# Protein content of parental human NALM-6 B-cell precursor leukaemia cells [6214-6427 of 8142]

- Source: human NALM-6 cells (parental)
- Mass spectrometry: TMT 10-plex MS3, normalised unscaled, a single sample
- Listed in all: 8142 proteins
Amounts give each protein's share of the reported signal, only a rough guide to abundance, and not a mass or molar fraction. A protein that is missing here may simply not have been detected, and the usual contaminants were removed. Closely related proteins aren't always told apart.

| symbol | protein id | name | abundance (ppm) |
| --- | --- | --- | --- |
| MRPL52 | Q86TS9 | Large ribosomal subunit protein mL52 | 16 |
| GPANK1 | O95872 | G patch domain and ankyrin repeat-containing protein 1 | 16 |
| TRUB2 | O95900 | Pseudouridylate synthase TRUB2, mitochondrial | 16 |
| PHF11 | Q9UIL8 | PHD finger protein 11 | 16 |
| C14orf119 | Q9NWQ9 | Uncharacterized protein C14orf119 | 16 |
| TAF8 | Q7Z7C8 | Transcription initiation factor TFIID subunit 8 | 16 |
| RPP25L | Q8N5L8 | Ribonuclease P protein subunit p25-like protein | 16 |
| ARHGAP26 | Q9UNA1 | Rho GTPase-activating protein 26 | 16 |
| C7orf43 | GENCDS_ENST00000316937.7 | chromosome 7 open reading frame 43 | 16 |
| RNF121 | Q9H920 | E3 ubiquitin ligase RNF121 | 16 |
| BAK1 | Q16611 | Bcl-2 homologous antagonist/killer | 16 |
| MRPL35 | Q9NZE8 | Large ribosomal subunit protein bL35m | 16 |
| SVIP | Q8NHG7 | Small VCP/p97-interacting protein | 16 |
| F8A2 | GENCDS_ENST00000369505.4 | coagulation factor VIII associated 2 | 16 |
| SMIM8 | Q96KF7 | Small integral membrane protein 8 | 16 |
| RNF5 | Q99942 | E3 ubiquitin-protein ligase RNF5 | 16 |
| HECA | Q9UBI9 | Headcase protein homolog | 16 |
| ELOVL5 | Q9NYP7 | Very long chain fatty acid elongase 5 | 16 |
| FARP2 | O94887 | FERM, ARHGEF and pleckstrin domain-containing protein 2 | 16 |
| ZNF511 | Q8NB15 | Zinc finger protein 511 | 16 |
| C7orf25 | Q9BPX7 | UPF0415 protein C7orf25 | 16 |
| DCAF15 | Q66K64 | DDB1- and CUL4-associated factor 15 | 16 |
| KIF21B | O75037 | Kinesin-like protein KIF21B | 16 |
| TINF2 | Q9BSI4 | TERF1-interacting nuclear factor 2 | 16 |
| NIPA1 | Q7RTP0 | Magnesium transporter NIPA1 | 16 |
| PHLDB2 | Q86SQ0 | Pleckstrin homology-like domain family B member 2 | 16 |
| CSNK1D | P48730 | Casein kinase I isoform delta | 16 |
| PANK3 | Q9H999 | Pantothenate kinase 3 | 16 |
| MRPL18 | Q9H0U6 | Large ribosomal subunit protein uL18m | 16 |
| RAD51B | O15315 | DNA repair protein RAD51 homolog 2 | 16 |
| GRID2IP | A4D2P6 | Delphilin | 16 |
| STK35 | Q8TDR2 | Serine/threonine-protein kinase 35 | 16 |
| KCMF1 | Q9P0J7 | E3 ubiquitin-protein ligase KCMF1 | 16 |
| ACTR3B | Q9P1U1 | Actin-related protein 3B | 16 |
| NAXD | Q8IW45 | ATP-dependent (S)-NAD(P)H-hydrate dehydratase | 16 |
| HOXB9 | P17482 | Homeobox protein Hox-B9 | 16 |
| CYBA | P13498 | Cytochrome b-245 light chain | 16 |
| ENOSF1 | Q7L5Y1 | Mitochondrial enolase superfamily member 1 | 16 |
| TMEM160 | Q9NX00 | Transmembrane protein 160 | 16 |
| DOPEY1 | GENCDS_ENST00000369739.7 | dopey family member 1 | 16 |
| PCBD1 | P61457 | Pterin-4-alpha-carbinolamine dehydratase | 16 |
| SNX16 | P57768 | Sorting nexin-16 | 16 |
| KDELC2 | GENCDS_ENST00000323468.9 | KDEL motif containing 2 | 16 |
| KDM4B | O94953 | Lysine-specific demethylase 4B | 16 |
| MCPH1 | Q8NEM0 | Microcephalin | 16 |
| CYTH3 | O43739 | Cytohesin-3 | 16 |
| MON1A | Q86VX9 | Vacuolar fusion protein MON1 homolog A | 16 |
| TSR3 | Q9UJK0 | 18S rRNA aminocarboxypropyltransferase | 16 |
| POC5 | Q8NA72 | Centrosomal protein POC5 | 16 |
| C1orf43 | Q9BWL3 | Protein C1orf43 | 16 |
| HSF2 | Q03933 | Heat shock factor protein 2 | 16 |
| SGF29 | Q96ES7 | SAGA-associated factor 29 | 16 |
| CCM2 | Q9BSQ5 | Cerebral cavernous malformations 2 protein | 16 |
| ATG4A | Q8WYN0 | Cysteine protease ATG4A | 16 |
| VWA5A | O00534 | von Willebrand factor A domain-containing protein 5A | 16 |
| JTB | O76095 | Protein JTB | 15 |
| GPR180 | Q86V85 | Integral membrane protein GPR180 | 15 |
| FMC1 | Q96HJ9 | Protein FMC1 homolog | 15 |
| TMEM63B | Q5T3F8 | Mechanosensitive cation channel TMEM63B | 15 |
| E2F4 | Q16254 | Transcription factor E2F4 | 15 |
| SZT2 | Q5T011 | KICSTOR complex protein SZT2 | 15 |
| JMJD4 | Q9H9V9 | 2-oxoglutarate and iron-dependent oxygenase JMJD4 | 15 |
| IL7R | P16871 | Interleukin-7 receptor subunit alpha | 15 |
| ADNP2 | Q6IQ32 | Activity-dependent neuroprotector homeobox protein 2 | 15 |
| NAGLU | P54802 | Alpha-N-acetylglucosaminidase | 15 |
| PPP1R16B | Q96T49 | Protein phosphatase 1 regulatory inhibitor subunit 16B | 15 |
| NGRN | Q9NPE2 | Neugrin | 15 |
| SNX13 | Q9Y5W8 | Sorting nexin-13 | 15 |
| CHN1 | P15882 | N-chimaerin | 15 |
| TTC14 | Q96N46 | Tetratricopeptide repeat protein 14 | 15 |
| NME6 | O75414 | Nucleoside diphosphate kinase 6 | 15 |
| CCDC115 | GENCDS_ENST00000259229.6 | coiled-coil domain containing 115 | 15 |
| ALKBH1 | Q13686 | Nucleic acid dioxygenase ALKBH1 | 15 |
| TMEM173 | GENCDS_ENST00000330794.8 | transmembrane protein 173 | 15 |
| WDR54 | Q9H977 | WD repeat-containing protein 54 | 15 |
| PLCB1 | Q9NQ66 | 1-phosphatidylinositol 4,5-bisphosphate phosphodiesterase beta-1 | 15 |
| TROAP | Q12815 | Tastin | 15 |
| CTSL | P07711 | Procathepsin L | 15 |
| NSUN3 | Q9H649 | tRNA (cytosine(34)-C(5))-methyltransferase, mitochondrial | 15 |
| ZHX3 | Q9H4I2 | Zinc fingers and homeoboxes protein 3 | 15 |
| UAP1L1 | Q3KQV9 | UDP-N-acetylhexosamine pyrophosphorylase-like protein 1 | 15 |
| AGPAT4 | Q9NRZ5 | 1-acyl-sn-glycerol-3-phosphate acyltransferase delta | 15 |
| CCDC32 | Q9BV29 | Coiled-coil domain-containing protein 32 | 15 |
| DEPDC1B | Q8WUY9 | DEP domain-containing protein 1B | 15 |
| PDSS2 | Q86YH6 | All trans-polyprenyl-diphosphate synthase PDSS2 | 15 |
| ZC3H10 | Q96K80 | Zinc finger CCCH domain-containing protein 10 | 15 |
| INO80B | Q9C086 | INO80 complex subunit B | 15 |
| EFCAB14 | O75071 | EF-hand calcium-binding domain-containing protein 14 | 15 |
| ARHGAP21 | Q5T5U3 | Rho GTPase-activating protein 21 | 15 |
| CTSH | P09668 | Pro-cathepsin H | 15 |
| BRF2 | Q9HAW0 | Transcription factor IIIB 50 kDa subunit | 15 |
| MLF2 | Q15773 | Myeloid leukemia factor 2 | 15 |
| CDK16 | Q00536 | Cyclin-dependent kinase 16 | 15 |
| OVCA2 | Q8WZ82 | Esterase OVCA2 | 15 |
| YIPF4 | Q9BSR8 | Protein YIPF4 | 15 |
| GNPTAB | Q3T906 | N-acetylglucosamine-1-phosphotransferase subunits alpha/beta | 15 |
| LMF2 | Q9BU23 | Lipase maturation factor 2 | 15 |
| MAPKBP1 | O60336 | Mitogen-activated protein kinase-binding protein 1 | 15 |
| E4F1 | Q66K89 | Transcription factor E4F1 | 15 |
| WDR13 | Q9H1Z4 | WD repeat-containing protein 13 | 15 |
| RMI2 | Q96E14 | RecQ-mediated genome instability protein 2 | 15 |
| FAM3A | P98173 | Protein FAM3A | 15 |
| ABCD4 | O14678 | Lysosomal cobalamin transporter ABCD4 | 15 |
| RTEL1 | Q9NZ71 | Regulator of telomere elongation helicase 1 | 15 |
| CARD19 | Q96LW7 | Caspase recruitment domain-containing protein 19 | 15 |
| STARD4 | Q96DR4 | StAR-related lipid transfer protein 4 | 15 |
| INO80C | Q6PI98 | INO80 complex subunit C | 15 |
| TMEM168 | Q9H0V1 | Transmembrane protein 168 | 15 |
| SRR | Q9GZT4 | Serine racemase | 15 |
| TUSC3 | Q13454 | Dolichyl-diphosphooligosaccharide--protein glycosyltransferase subunit TUSC3 | 15 |
| MPC1 | Q9Y5U8 | Mitochondrial pyruvate carrier 1 | 15 |
| AGFG2 | O95081 | Arf-GAP domain and FG repeat-containing protein 2 | 15 |
| BICD1 | Q96G01 | Protein bicaudal D homolog 1 | 15 |
| BAHD1 | Q8TBE0 | Bromo adjacent homology domain-containing 1 protein | 15 |
| RAB28 | P51157 | Ras-related protein Rab-28 | 15 |
| FAM193B | Q96PV7 | Protein FAM193B | 15 |
| MBOAT2 | Q6ZWT7 | Membrane-bound glycerophospholipid O-acyltransferase 2 | 15 |
| LYRM2 | Q9NU23 | LYR motif-containing protein 2 | 15 |
| MSL3 | Q8N5Y2 | MSL complex subunit 3 | 15 |
| CSNK1G1 | Q9HCP0 | Casein kinase I isoform gamma-1 | 15 |
| PPP2R3C | Q969Q6 | Serine/threonine-protein phosphatase 2A regulatory subunit B'' subunit gamma | 15 |
| ESRRA | P11474 | Steroid hormone receptor ERR1 | 15 |
| CARMIL2 | Q6F5E8 | Capping protein, Arp2/3 and myosin-I linker protein 2 | 15 |
| AC118553.2 | GENCDS_ENST00000639037.1 |  | 15 |
| PLCB2 | Q00722 | 1-phosphatidylinositol 4,5-bisphosphate phosphodiesterase beta-2 | 15 |
| GTF3A | Q92664 | Transcription factor IIIA | 15 |
| MSRB2 | Q9Y3D2 | Methionine-R-sulfoxide reductase B2, mitochondrial | 15 |
| GDPGP1 | Q6ZNW5 | GDP-D-glucose phosphorylase 1 | 15 |
| UEVLD | Q8IX04 | Ubiquitin-conjugating enzyme E2 variant 3 | 15 |
| LGALSL | Q3ZCW2 | Galectin-related protein | 15 |
| SLC35F2 | Q8IXU6 | Solute carrier family 35 member F2 | 15 |
| HEXIM2 | Q96MH2 | Protein HEXIM2 | 15 |
| ZC3H3 | Q8IXZ2 | Zinc finger CCCH domain-containing protein 3 | 15 |
| BICRA | Q9NZM4 | BRD4-interacting chromatin-remodeling complex-associated protein | 15 |
| APH1A | Q96BI3 | Gamma-secretase subunit APH-1A | 15 |
| CINP | Q9BW66 | Cyclin-dependent kinase 2-interacting protein | 15 |
| CLCN5 | P51795 | H(+)/Cl(-) exchange transporter 5 | 15 |
| PCSK9 | Q8NBP7 | Proprotein convertase subtilisin/kexin type 9 | 15 |
| ZSCAN21 | Q9Y5A6 | Zinc finger and SCAN domain-containing protein 21 | 15 |
| SGMS1 | Q86VZ5 | Phosphatidylcholine:ceramide cholinephosphotransferase 1 | 15 |
| RAB3A | P20336 | Ras-related protein Rab-3A | 15 |
| ASAP3 | Q8TDY4 | Arf-GAP with SH3 domain, ANK repeat and PH domain-containing protein 3 | 15 |
| AIF1 | P55008 | Allograft inflammatory factor 1 | 15 |
| MGRN1 | O60291 | E3 ubiquitin-protein ligase MGRN1 | 15 |
| RNF138 | Q8WVD3 | E3 ubiquitin-protein ligase RNF138 | 15 |
| SERINC5 | Q86VE9 | Serine incorporator 5 | 15 |
| ANKRD49 | Q8WVL7 | Ankyrin repeat domain-containing protein 49 | 15 |
| RALGAPA2 | Q2PPJ7 | Ral GTPase-activating protein subunit alpha-2 | 15 |
| SCD5 | Q86SK9 | Stearoyl-CoA desaturase 5 | 15 |
| GALNS | P34059 | N-acetylgalactosamine-6-sulfatase | 15 |
| MAP3K11 | Q16584 | Mitogen-activated protein kinase kinase kinase 11 | 15 |
| SLC35A1 | P78382 | CMP-sialic acid transporter | 15 |
| POC1A | Q8NBT0 | POC1 centriolar protein homolog A | 15 |
| TAF12 | Q16514 | Transcription initiation factor TFIID subunit 12 | 15 |
| PRR3 | P79522 | Proline-rich protein 3 | 15 |
| ZNF888 | P0CJ79 | Zinc finger protein 888 | 15 |
| GBP2 | P32456 | Guanylate-binding protein 2 | 15 |
| IFT20 | Q8IY31 | Intraflagellar transport protein 20 homolog | 15 |
| PRAF2 | O60831 | PRA1 family protein 2 | 15 |
| MOCS1 | Q9NZB8 | Molybdenum cofactor biosynthesis protein 1 | 15 |
| AGPAT1 | Q99943 | 1-acyl-sn-glycerol-3-phosphate acyltransferase alpha | 15 |
| NAA38 | Q9BRA0 | N-alpha-acetyltransferase 38, NatC auxiliary subunit | 15 |
| C2orf69 | Q8N8R5 | Mitochondrial protein C2orf69 | 15 |
| OPA3 | Q9H6K4 | Optic atrophy 3 protein | 14 |
| KPTN | Q9Y664 | KICSTOR complex protein kaptin | 14 |
| GORAB | Q5T7V8 | RAB6-interacting golgin | 14 |
| SNAPC3 | Q92966 | snRNA-activating protein complex subunit 3 | 14 |
| CCHCR1 | Q8TD31 | Coiled-coil alpha-helical rod protein 1 | 14 |
| SLC6A6 | P31641 | Sodium- and chloride-dependent taurine transporter | 14 |
| ZNF646 | O15015 | Zinc finger protein 646 | 14 |
| KIAA0513 | O60268 | Uncharacterized protein KIAA0513 | 14 |
| ARRDC1 | Q8N5I2 | Arrestin domain-containing protein 1 | 14 |
| CDR2 | Q01850 | Cerebellar degeneration-related protein 2 | 14 |
| PLEKHA1 | Q9HB21 | Pleckstrin homology domain-containing family A member 1 | 14 |
| IRF1 | P10914 | Interferon regulatory factor 1 | 14 |
| CUL9 | Q8IWT3 | Cullin-9 | 14 |
| PCNX3 | Q9H6A9 | Pecanex-like protein 3 | 14 |
| HBQ1 | P09105 | Hemoglobin subunit theta-1 | 14 |
| WWC2 | Q6AWC2 | Protein WWC2 | 14 |
| TSTD1 | Q8NFU3 | Thiosulfate:glutathione sulfurtransferase | 14 |
| TBC1D8 | O95759 | TBC1 domain family member 8 | 14 |
| DPY19L3 | Q6ZPD9 | Protein C-mannosyl-transferase DPY19L3 | 14 |
| ANK3 | Q12955 | Ankyrin-3 | 14 |
| MDM1 | Q8TC05 | Nuclear protein MDM1 | 14 |
| C16orf91 | GENCDS_ENST00000442039.2 | chromosome 16 open reading frame 91 | 14 |
| ASNSD1 | Q9NWL6 | Asparagine synthetase domain-containing protein 1 | 14 |
| TGFBR1 | P36897 | TGF-beta receptor type-1 | 14 |
| ZNF664 | Q8N3J9 | Zinc finger protein 664 | 14 |
| TMEM159 | GENCDS_ENST00000451578.6 | transmembrane protein 159 | 14 |
| CEP83 | Q9Y592 | Centrosomal protein of 83 kDa | 14 |
| ATF6B | Q99941 | Cyclic AMP-dependent transcription factor ATF-6 beta | 14 |
| TMEM115 | Q12893 | Transmembrane protein 115 | 14 |
| KBTBD6 | Q86V97 | Kelch repeat and BTB domain-containing protein 6 | 14 |
| ZC2HC1A | Q96GY0 | Zinc finger C2HC domain-containing protein 1A | 14 |
| FAM8A1 | Q9UBU6 | Protein FAM8A1 | 14 |
| ITFG2 | Q969R8 | KICSTOR complex protein ITFG2 | 14 |
| KATNAL1 | Q9BW62 | Katanin p60 ATPase-containing subunit A-like 1 | 14 |
| ZNF526 | Q8TF50 | Zinc finger protein 526 | 14 |
| SDHC | Q99643 | Succinate dehydrogenase cytochrome b560 subunit, mitochondrial | 14 |
| FAM168A | Q92567 | Protein FAM168A | 14 |
| CCNDBP1 | O95273 | Cyclin-D1-binding protein 1 | 14 |
| CKS2 | P33552 | Cyclin-dependent kinases regulatory subunit 2 | 14 |
| PTGFRN | Q9P2B2 | Prostaglandin F2 receptor negative regulator | 14 |
| PTPRJ | Q12913 | Receptor-type tyrosine-protein phosphatase eta | 14 |
| SFMBT1 | Q9UHJ3 | Scm-like with four MBT domains protein 1 | 14 |
| TMEM179B | Q7Z7N9 | Transmembrane protein 179B | 14 |
| CKMT1B | GENCDS_ENST00000441322.5 | creatine kinase, mitochondrial 1B | 14 |
| RAB32 | Q13637 | Ras-related protein Rab-32 | 14 |
| KDELC1 | GENCDS_ENST00000376004.4 | KDEL motif containing 1 | 14 |
| C7orf26 | GENCDS_ENST00000344417.9 | chromosome 7 open reading frame 26 | 14 |
| AIFM2 | Q9BRQ8 | Ferroptosis suppressor protein 1 | 14 |
| PYROXD1 | Q8WU10 | Pyridine nucleotide-disulfide oxidoreductase domain-containing protein 1 | 14 |
| DUSP9 | Q99956 | Dual specificity protein phosphatase 9 | 14 |
| BAHCC1 | Q9P281 | BAH and coiled-coil domain-containing protein 1 | 14 |